# Rattus norvegicus Ktn1 – Kinectin 1 [D4A4Z9]

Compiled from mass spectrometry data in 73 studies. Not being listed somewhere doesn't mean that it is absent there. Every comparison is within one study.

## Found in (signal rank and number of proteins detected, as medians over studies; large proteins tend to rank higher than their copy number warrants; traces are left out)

- neurointermediate lobe of pituitary | no. 130 of 7400 (2 studies, 98 to 150)
- R28 cells | no. 120 of 4200 (1 study)
- oligodendrocyte precursor cells | no. 220 of 3400 (1 study)
- cardiomyocyte-neuron co-culture | no. 240 of 2500 (1 study)
- heart left ventricle | no. 420 of 3400 (3 studies, 400 to 2100)
- cardiac fibroblasts | no. 380 of 2800 (1 study)
- heart primordium | no. 660 of 7200 (1 study)
- cardiomyocytes | no. 520 of 4000 (3 studies, 160 to 700)
- primitive heart tube | no. 700 of 7100 (1 study)
- right atrium | no. 680 of 5700 (1 study)
- left atrium | no. 700 of 5600 (1 study)
- left ventricle | no. 740 of 5400 (1 study)
- cortical neurons | no. 720 of 4700 (1 study)
- INS-1 cells | no. 750 of 5000 (1 study)
- Sertoli cells | no. 750 of 4400 (1 study)
- right ventricle | no. 880 of 5300 (1 study)
- medial prefrontal cortex | no. 930 of 4500 (1 study)
- astrocytes | no. 930 of 3700 (1 study)
- skeletal muscle | no. 920 of 3400 (1 study)
- lung | no. 1400 of 7600 (2 studies, 1200 to 1600)
- cultured neuronal cells | no. 1300 of 6300 (1 study)
- bone marrow mesenchymal stromal cells | no. 1400 of 7300 (1 study)
- atrial cardiomyocytes | no. 1100 of 4400 (1 study)
- INS-1E cells | no. 1300 of 6300 (2 studies, 620 to 2000)
- spinal cord | no. 1500 of 6700 (2 studies, 710 to 2200)
- cerebellar white matter | no. 1300 of 4900 (1 study)
- liver microtissues | no. 540 of 880 (1 study)
- kidney | no. 1600 of 7300 (3 studies, 1500 to 2700)
- heart | no. 1200 of 4200 (7 studies, 270 to 2400)
- RCS cells | no. 1100 of 3400 (1 study)
- cochlea | no. 890 of 2000 (1 study)
- cerebellum molecular layer | no. 1400 of 5100 (1 study)
- trigeminal ganglion | no. 1500 of 4800 (1 study)
- glomerulus | no. 1800 of 6200 (1 study)
- PC12 cells | no. 1400 of 3600 (1 study)
- frontal cortex | no. 1800 of 5800 (2 studies, 870 to 2700)
- hippocampus | no. 1600 of 4600 (8 studies, middle half 1100 to 2400)
- submandibular gland | no. 1700 of 4700 (1 study)
- biotube graft | no. 990 of 1600 (1 study)
- liver | no. 1600 of 3700 (7 studies, 98 to 2300)
- medial amygdala | no. 1800 of 4500 (1 study)
- kidney tubules | no. 2100 of 5900 (1 study)
- neocortex | no. 1700 of 3300 (1 study)
- brain | no. 1800 of 3900 (3 studies, 1700 to 2300)
- NR8383 cells | no. 2400 of 6000 (1 study)
- nucleus accumbens | no. 2400 of 5900 (2 studies, 1700 to 3200)
- prostate | no. 2100 of 3900 (1 study)
- thymus | no. 2200 of 3800 (1 study)
- cerebral cortex | no. 2200 of 3900 (1 study)
- testis | no. 2800 of 5600 (1 study)
- spermatocytes | no. 3000 of 4300 (1 study)

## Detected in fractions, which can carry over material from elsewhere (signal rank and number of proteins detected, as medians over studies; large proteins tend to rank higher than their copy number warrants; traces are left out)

- L6 myoblasts, membranes | no. 45 of 6200 (1 study)
- cultured neuronal cells, culture medium | no. 82 of 2900 (1 study)
- right ventricle, mitochondria | no. 190 of 2500 (1 study)
- frontal cortex, synaptosomes | no. 380 of 6700 (1 study)
- INS-1E cells, membranes | no. 820 of 9300 (1 study)
- hippocampus, synaptoneurosomes | no. 600 of 3800 (1 study)
- hippocampus, synaptosomes | no. 560 of 2100 (1 study)
- liver, microsomes | no. 1300 of 5400 (1 study)

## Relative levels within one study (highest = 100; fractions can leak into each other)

- skeletal muscle 100, lung 71, kidney 57, testis 23
- fractions of INS-1E cells: membranes 100, whole 34, nucleus 15

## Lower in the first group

- 3 days of differentiation vs undifferentiated myoblasts — membrane-enriched fraction of rat L6 myoblast cell line differentiated into myotubes — 1.4x (n=3)
- 7-day myotubes vs undifferentiated myoblasts — membrane-enriched fraction of rat L6 myoblast cell line differentiated into myotubes — 2x (n=3)

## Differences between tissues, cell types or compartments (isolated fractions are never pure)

- membrane fraction vs total lysate — Rattus norvegicus INS-1E cells — 2.4x higher (n=3)
- nucleus vs total lysate — Rattus norvegicus INS-1E cells — 2.4x lower (n=3)
- leg muscle vs kidney — Rattus norvegicus — 1.9x higher (n=4)
- testis vs kidney — Rattus norvegicus — 2.4x lower (n=4)

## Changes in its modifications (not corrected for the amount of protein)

- S1293 phosphorylation (D4A4Z9): hyperosmotic stress vs untreated — differentiated rat L6 myotubes — 1.8x higher (n=3)
- T71 phosphorylation (D4A4Z9): hyperosmotic stress vs untreated — differentiated rat L6 myotubes — 22x higher (n=3)